Title: CELE_Y94H6A.12, peptidyl-tRNA hydrolase in Caenorhabditis elegans

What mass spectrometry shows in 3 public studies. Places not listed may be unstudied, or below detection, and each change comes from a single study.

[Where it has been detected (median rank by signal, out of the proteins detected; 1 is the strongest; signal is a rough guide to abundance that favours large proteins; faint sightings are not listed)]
whole animal  rank 2000 of 4300 (1 study)

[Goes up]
day 5 vs day 1 of adulthood, wild type [whole adult C. elegans worms]: 3.4× (n=4)

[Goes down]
UV-B (60 mJ/cm2, 6 h) vs mock treatment [whole L1 larvae of Caenorhabditis elegans (wild type N2)]: 1.9× (n=5)